# Translation initiation factor IF-2, mitochondrial (MTIF2) in Homo sapiens [P46199] (entries 1 to 253 of 506)

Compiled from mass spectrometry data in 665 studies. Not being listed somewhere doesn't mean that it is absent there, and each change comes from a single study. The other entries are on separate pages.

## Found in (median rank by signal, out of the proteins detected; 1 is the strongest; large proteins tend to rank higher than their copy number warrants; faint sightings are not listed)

* interventricular septum; rank 460 of 5400 (1 study)
* VL-17A cells; rank 960 of 6100 (1 study)
* colorectal tumor; rank 1100 of 8000 (2 studies, 620 to 1600)
* MEL202 R625G-DEG cells; rank 1400 of 7900 (1 study)
* proximal tubular epithelial cells; rank 1200 of 6400 (1 study)
* right atrium; rank 1100 of 5200 (2 studies, 930 to 1400)
* A549 cells (Homo sapiens with Simian adenovirus Y25 with Severe acute respiratory syndrome coronavirus 2); rank 1300 of 6400 (1 study)
* prefrontal cortex; rank 1600 of 8500 (1 study)
* heart left ventricle; rank 1400 of 5500 (3 studies, 750 to 1600)
* Huh7 cells (Homo sapiens with MERS coronavirus); rank 1600 of 6900 (1 study)
* cultured breast cell line; rank 1600 of 6900 (1 study)
* SK-BR-3 cells; rank 1500 of 5600 (1 study)
* skin tumor; rank 1600 of 6500 (1 study)
* A549-ACE2 cells; rank 1600 of 6300 (1 study)
* left atrium; rank 1500 of 5300 (1 study)
* urothelial cells (Homo sapiens with BK polyomavirus); rank 1800 of 7500 (1 study)
* urothelial cells; rank 1800 of 7500 (1 study)
* AMO-1 cells; rank 1600 of 5300 (1 study)
* patient-derived tumoroids; rank 1800 of 6600 (1 study)
* A-498 cells; rank 1900 of 7400 (1 study)
* N/TERT-1 keratinocytes; rank 1800 of 6900 (1 study)
* PEO1 cells; rank 1700 of 6300 (1 study)
* lung tumor; rank 1800 of 6800 (2 studies, 830 to 2800)
* valve interstitial cells; rank 2000 of 7600 (1 study)
* KM12L4a cells; rank 1700 of 5600 (1 study)
* adipocytes; rank 1400 of 3700 (2 studies)
* osteosarcoma cells; rank 1900 of 7100 (1 study)
* myocardium; rank 1800 of 6000 (1 study)
* mammary epithelial and breast cancer cell lines; rank 1500 of 4300 (1 study)
* RMG-1 cells; rank 1200 of 2500 (1 study)
* left ventricle myocardium; rank 1200 of 2700 (1 study)
* right ventricle myocardium; rank 1200 of 2600 (1 study)
* SCC13 cells; rank 1600 of 4400 (1 study)
* kidney cortex; rank 1900 of 6200 (1 study)
* KM12 cells; rank 2000 of 6700 (1 study)
* NCI-H929 cells; rank 2300 of 8500 (1 study)
* LGG275 astrocytoma cells; rank 1800 of 5300 (1 study)
* giant cell tumor of bone cells; rank 2100 of 7000 (1 study)
* heart; rank 1600 of 4200 (3 studies, 1600 to 3100)
* NUGC-4 cells; rank 1200 of 2300 (1 study)
* NALM-6 cells; rank 2300 of 8100 (1 study)
* BT-20 cells; rank 2300 of 8100 (1 study)
* PSN1 cells; rank 2500 of 8900 (1 study)
* pancreatic islets; rank 2000 of 5800 (2 studies, 1400 to 2600)
* MDA-MB-231-LM2 cells; rank 2000 of 5600 (1 study)
* K562 cells; rank 2100 of 6200 (19 studies, middle half 1700 to 2600)
* JJN-3 cells; rank 2500 of 8400 (1 study)
* KCNR cells; rank 2500 of 8700 (1 study)
* RC-K8 cells; rank 2400 of 7800 (1 study)
* mammary xenograft tumor (Homo sapiens with Mus musculus); rank 2500 of 8100 (1 study)
* kidney tubulointerstitium; rank 2300 of 6800 (1 study)
* KMS-34 cells; rank 1900 of 4700 (1 study)
* occipital artery; rank 1800 of 4200 (1 study)
* cardiac organoids; rank 1900 of 5000 (2 studies, 1600 to 2300)
* naive pluripotent stem cells; rank 1800 of 4300 (1 study)
* NCI-H660 cells; rank 2700 of 9500 (1 study)
* kidney; rank 2000 of 5200 (2 studies, 1900 to 2100)
* OV231 cells; rank 2400 of 7200 (1 study)
* left ventricle; rank 2000 of 5000 (5 studies, 1300 to 2600)
* kidney tubular epithelial cells; rank 2700 of 9200 (1 study)
* HaCaT cells (Homo sapiens with Human alphaherpesvirus 1); rank 2100 of 5800 (1 study)
* bone marrow mesenchymal stem cells; rank 2400 of 7100 (1 study)
* HFFF-TERT fibroblasts (Homo sapiens with Human betaherpesvirus 5); rank 2400 of 7000 (2 studies, 1700 to 3000)
* pancreatic cancer cells; rank 2200 of 6300 (3 studies, 1700 to 2700)
* renal proximal tubular epithelial cells; rank 2500 of 7500 (1 study)
* renal proximal tubular epithelial cells (Homo sapiens with BK polyomavirus); rank 2500 of 7500 (1 study)
* skeletal muscle; rank 1900 of 4400 (4 studies, 620 to 3000)
* iPSC-derived macrophages; rank 2300 of 6400 (2 studies, 2000 to 2600)
* 1321N1 cells; rank 3000 of 11000 (1 study)
* SU.86.86 cells; rank 2600 of 7900 (1 study)
* MCF10A cells; rank 2500 of 7200 (5 studies, 1700 to 3700)
* WM239A cells; rank 2500 of 7200 (1 study)
* right atrial appendage; rank 1800 of 3900 (1 study)
* vertebra bone marrow; rank 2100 of 5400 (1 study)
* exocrine pancreas; rank 2400 of 6700 (1 study)
* KM12C cells; rank 2400 of 6800 (1 study)
* luminal progenitor cells; rank 2200 of 5800 (1 study)
* trophectoderm-like cells; rank 2700 of 8600 (1 study)
* Ishikawa cells; rank 2400 of 6800 (1 study)
* colorectal adenoma; rank 2100 of 5200 (2 studies, 1200 to 3100)
* SCC-25 cells; rank 1700 of 3300 (1 study)
* metastatic pancreatic ductal adenocarcinoma tumor; rank 2500 of 7000 (1 study)
* A673 cells; rank 2300 of 5900 (2 studies, 1500 to 3100)
* prostate cancer organoids; rank 2500 of 7100 (1 study)
* KYSE-270 cells; rank 2700 of 8300 (1 study)
* kidney tubules; rank 2100 of 5000 (1 study)
* RKO cells; rank 2500 of 7000 (5 studies, 630 to 3800)
* HBLAK cells; rank 1500 of 2400 (1 study)
* differentiated neural progenitor cells; rank 2400 of 5900 (1 study)
* Ramos cells; rank 2300 of 5500 (4 studies, 1700 to 3400)
* breast; rank 2400 of 5900 (1 study)
* retinal pigment epithelium; rank 2600 of 7100 (1 study)
* limbal epithelial stem cells; rank 2000 of 4100 (1 study)
* AML blasts; rank 2300 of 5800 (2 studies, 1700 to 3000)
* induced hepatocytes; rank 2400 of 5900 (1 study)
* synovial membrane; rank 2600 of 7000 (1 study)
* RPMI-8226 cells; rank 2400 of 6200 (2 studies, 2000 to 2900)
* 293T cells; rank 2700 of 7600 (1 study)
* SK-MEL-28 cells; rank 2600 of 7000 (2 studies, 2200 to 3000)
* SNU-C5 cells (Homo sapiens with Escherichia coli); rank 3000 of 9100 (1 study)
* 293T cells (Homo sapiens with Severe acute respiratory syndrome coronavirus 2); rank 2700 of 7600 (1 study)
* osteoblasts; rank 2700 of 7100 (1 study)
* low-grade serous ovarian carcinoma cell lines; rank 2300 of 5500 (1 study)
* Flp-In T-REx 293 cells; rank 2900 of 8300 (1 study)
* acute myeloid leukemia cells; rank 2100 of 4300 (1 study)
* H1299 cells; rank 2700 of 7300 (3 studies, 2200 to 3000)
* MM.1S cells; rank 2500 of 6100 (6 studies, 1400 to 4200)
* temporal artery; rank 2100 of 4200 (1 study)
* tumor; rank 2600 of 6200 (1 study)
* gastric cancer cell lines; rank 2800 of 7500 (1 study)
* bone marrow plasma cells; rank 2300 of 4900 (2 studies, 1600 to 2900)
* Huh7 cells; rank 2800 of 7500 (8 studies, middle half 2500 to 3200)
* HSC-6 cells; rank 1900 of 3200 (1 study)
* cancer cell lines; rank 2700 of 6900 (2 studies, 2400 to 3100)
* SNU-C5 cells; rank 2900 of 8000 (1 study)
* breast tumor; rank 2200 of 4400 (4 studies, 1700 to 3200)
* iPSC-derived microglia; rank 2700 of 6700 (2 studies)
* myospheres; rank 1600 of 2500 (1 study)
* NCI-H2030 cells; rank 2500 of 5600 (2 studies, 2200 to 2800)
* Calu-3 cells; rank 2900 of 7400 (2 studies, 2800 to 2900)
* UPMM3 cells; rank 1900 of 3200 (1 study)
* HepG2 cells; rank 2700 of 6400 (18 studies, middle half 2200 to 3100)
* KBM-7 cells; rank 2900 of 7500 (1 study)
* A549 cells (Homo sapiens with Influenza A virus); rank 3100 of 8600 (3 studies, 1400 to 4900)
* HCT116 cells; rank 2700 of 6300 (20 studies, middle half 2400 to 3000)
* T2 cells; rank 2300 of 4700 (1 study)
* SW1463 cells; rank 3100 of 8600 (1 study)
* D283 Med cells; rank 3300 of 9600 (1 study)
* prostate tumor orthograft (Homo sapiens with Mus musculus); rank 1800 of 3000 (1 study)
* QBI-293 cells; rank 2800 of 7000 (1 study)
* HL-60 cells; rank 2500 of 5500 (4 studies, 2100 to 3100)
* cardiac microtissue; rank 2000 of 3300 (1 study)
* OV81.2 cells; rank 2900 of 7200 (1 study)
* DAOY cells; rank 2600 of 5900 (2 studies, 1900 to 3300)
* liver spheroids; rank 2600 of 5900 (1 study)
* colon goblet cells; rank 2800 of 6800 (1 study)
* Huh7 cells (Homo sapiens with Severe acute respiratory syndrome coronavirus 2); rank 2700 of 5900 (2 studies, 2600 to 2700)
* lung adenocarcinoma cells; rank 2900 of 7100 (2 studies, 1800 to 4100)
* choroid plexus organoids; rank 2800 of 6300 (1 study)
* THP-1 macrophages (Homo sapiens with Vaccinia virus); rank 3000 of 7200 (1 study)
* SEM cells; rank 3200 of 8100 (1 study)
* 1BR3-hTERT cells; rank 3000 of 7400 (1 study)
* OVSAHO cells; rank 2500 of 5000 (1 study)
* A549 cells; rank 2900 of 6900 (19 studies, middle half 2300 to 3600)
* T47D cells; rank 2700 of 5900 (3 studies, 2100 to 2900)
* iPSC-derived cardiomyocytes; rank 2800 of 6300 (4 studies, 2100 to 4500)
* A549-ACE2 cells (Homo sapiens with Severe acute respiratory syndrome coronavirus 2); rank 2700 of 6000 (2 studies, 1600 to 3900)
* GSC456 glioblastoma stem cells; rank 3000 of 7000 (1 study)
* liver metastasis; rank 3000 of 7000 (1 study)
* OMM2.3 cells; rank 2000 of 3300 (1 study)
* HT-29 cells; rank 3200 of 8300 (4 studies, 2000 to 4400)
* adrenal gland; rank 3000 of 6900 (2 studies, 2900 to 3000)
* PC-3 and PC-3M cells; rank 1800 of 2600 (1 study)
* LP-1 cells; rank 3200 of 8100 (1 study)
* fibroblasts (Homo sapiens with Human betaherpesvirus 5); rank 3000 of 6900 (1 study)
* pelvis bone marrow; rank 2700 of 5500 (1 study)
* Calu-3 cells (Homo sapiens with Severe acute respiratory syndrome coronavirus 2); rank 3100 of 7400 (4 studies, 2400 to 3200)
* HEK293T cells; rank 3000 of 7000 (23 studies, middle half 2400 to 3700)
* K029A cells; rank 2900 of 6600 (1 study)
* SUM159PT cells; rank 2700 of 5600 (4 studies, 1900 to 3800)
* Huh7 cells (Homo sapiens with SARS coronavirus); rank 2900 of 6500 (1 study)
* temporal cortex; rank 2500 of 4800 (2 studies)
* MIA PaCa-2 cells; rank 2800 of 6100 (7 studies, 1600 to 3300)
* KM12SM cells; rank 3000 of 6700 (1 study)
* EA.hy926 cells; rank 3200 of 7900 (2 studies, 3100 to 3300)
* MNT-1 cells; rank 2800 of 5800 (2 studies, 2500 to 3100)
* fibroblasts (Homo sapiens with Murine respirovirus); rank 3100 of 7300 (1 study)
* TT cells; rank 3300 of 8100 (1 study)
* MDA-MB-231 cells; rank 2700 of 5700 (21 studies, middle half 2100 to 3000)
* MCF-7 cells; rank 2900 of 6500 (18 studies, middle half 2000 to 3400)
* craniopharyngioma; rank 2600 of 5300 (1 study)
* peripheral blood AML blasts; rank 2700 of 5500 (1 study)
* TEX cells; rank 3000 of 6800 (1 study)
* MAST109 cells; rank 3400 of 8700 (1 study)
* HEK293 cells; rank 3100 of 7100 (29 studies, middle half 2500 to 3800)
* epidermis of skin equivalent; rank 2200 of 3700 (1 study)
* AsPC-1 cells; rank 3000 of 6700 (1 study)
* SNU-423 cells; rank 3000 of 6600 (1 study)
* Kasumi-1 cells; rank 2500 of 4500 (3 studies, 2100 to 4100)
* pancreatic tumor epithelium; rank 2100 of 3200 (1 study)
* MV4-11 cells; rank 3200 of 7400 (3 studies, 3000 to 3800)
* LNCaP AI cells; rank 3000 of 6700 (1 study)
* microglia; rank 3200 of 7200 (1 study)
* pancreatic neuroendocrine neoplasm; rank 3100 of 7000 (1 study)
* HPAC cells; rank 2900 of 6100 (1 study)
* EBC-1 cells; rank 3100 of 7100 (1 study)
* ovarian clear cell carcinoma cells; rank 2900 of 6100 (1 study)
* U2OS cells; rank 3000 of 6700 (10 studies, middle half 2600 to 3800)
* low-grade serous ovarian cancer cells; rank 2200 of 3400 (1 study)
* SeAx cells; rank 2200 of 3500 (1 study)
* DLD-1 cells; rank 2800 of 5600 (6 studies, 1600 to 3100)
* glioma stem cells; rank 3500 of 8500 (2 studies, 3000 to 4000)
* MOLM-13 cells; rank 3100 of 6600 (2 studies, 2300 to 3800)
* PC-3 cells; rank 3100 of 6900 (7 studies, 2100 to 3900)
* Hep3B2.1-7 cells; rank 3100 of 6600 (1 study)
* AML cells; rank 2900 of 5800 (4 studies, 1400 to 3600)
* Panc 10.05 cells; rank 2800 of 5500 (1 study)
* OVCAR-3 cells; rank 3500 of 8700 (2 studies, 2800 to 4300)
* ARPE-19 cells; rank 3500 of 8300 (1 study)
* NCI-H1568 cells; rank 3200 of 7200 (1 study)
* PNT1A cells; rank 2800 of 5300 (1 study)
* Hs 578T cells; rank 2900 of 5600 (2 studies, 2300 to 3400)
* CD34+ hematopoietic stem/progenitor cells; rank 3200 of 7000 (1 study)
* urothelial tumoroids; rank 2400 of 3800 (1 study)
* jejunal enterocytes; rank 3000 of 6200 (1 study)
* embryonic stem cells; rank 3400 of 8100 (4 studies, 3200 to 5000)
* U1 cells (Homo sapiens with Human immunodeficiency virus 1); rank 3100 of 6400 (1 study)
* VCaP cells; rank 3000 of 6300 (2 studies, 2600 to 3400)
* OCI-Ly1 cells; rank 3400 of 7900 (1 study)
* HD-MB03 cells; rank 2500 of 4300 (2 studies, 2100 to 2900)
* diffuse intrinsic pontine glioma cells; rank 2200 of 3300 (1 study)
* skin fibroblasts; rank 3100 of 6500 (2 studies, 2100 to 4100)
* cultured cancer cells; rank 3500 of 8300 (1 study)
* pericytes; rank 3100 of 6500 (1 study)
* monocyte-derived macrophages; rank 2900 of 5700 (3 studies, 2800 to 3600)
* HT-1080 cells; rank 3600 of 8500 (2 studies, 3000 to 4200)
* A375 cells; rank 3000 of 6100 (8 studies, middle half 2900 to 3500)
* HFFF2 cells; rank 3200 of 6700 (1 study)
* HAP1 cells; rank 3300 of 7100 (9 studies, middle half 3000 to 4500)
* Mast97 cells; rank 3600 of 8700 (1 study)
* NB1 cells; rank 3600 of 8300 (2 studies, 3400 to 3700)
* soleus muscle; rank 2700 of 4700 (2 studies, 1900 to 3400)
* THP-1 cells; rank 2900 of 5400 (8 studies, middle half 2700 to 3900)
* RH36 cells; rank 2600 of 4300 (1 study)
* U-87 MG cells; rank 3500 of 7900 (2 studies, 3000 to 4000)
* bone marrow stromal stem cells; rank 2400 of 3700 (1 study)
* C3A cells; rank 2300 of 3400 (1 study)
* A549 cells (Homo sapiens with Human adenovirus C serotype 5); rank 3000 of 5600 (1 study)
* rectal cancer; rank 2500 of 4000 (1 study)
* organotypic epidermis; rank 3200 of 6700 (1 study)
* intermediate monocytes; rank 2500 of 4100 (1 study)
* fibroblasts; rank 3400 of 7300 (3 studies, 3100 to 3900)
* prostate cancer cells; rank 3600 of 8400 (2 studies, 1700 to 5500)
* Merkel cell carcinoma xenograft tumor (Homo sapiens with Mus musculus); rank 4100 of 11000 (1 study)
* OVCAR-8 cells; rank 3200 of 6300 (2 studies, 2900 to 3400)
* HepAD38 cells; rank 2600 of 4400 (1 study)
* peripheral blood leukemia cells; rank 3000 of 5600 (3 studies, 2700 to 3600)
* A2780 cells; rank 3400 of 7300 (3 studies, 3200 to 4600)
* BT-549 cells; rank 3400 of 7200 (2 studies, 3200 to 3600)
* HFFF2 cells (Homo sapiens with Human betaherpesvirus 5); rank 3300 of 6800 (1 study)
* stem cell-derived cardiomyocyte aggregates; rank 2500 of 4000 (1 study)
* MDA-MB-468 cells; rank 3300 of 6700 (3 studies, 2100 to 3400)
* foreskin fibroblasts; rank 3400 of 7200 (1 study)
* U937 cells; rank 3300 of 6800 (2 studies, 3100 to 3600)
* MEG-01 cells; rank 3400 of 7300 (2 studies, 2800 to 4100)
* midbrain organoids; rank 3200 of 6300 (1 study)
* iPSC-derived retinal pigment epithelium; rank 3500 of 7600 (1 study)
* melanoma; rank 3500 of 7400 (2 studies, 2000 to 4900)
* OKF6/TERT1 cells; rank 2600 of 4100 (1 study)
* pericytes (Homo sapiens with Human immunodeficiency virus 1 with Severe acute respiratory syndrome coronavirus 2); rank 3300 of 6500 (1 study)
* iPSC-derived astrocytes (Homo sapiens with JC polyomavirus); rank 3500 of 7600 (1 study)
* LS180 cells; rank 4300 of 11000 (1 study)
* skin; rank 3000 of 5400 (1 study)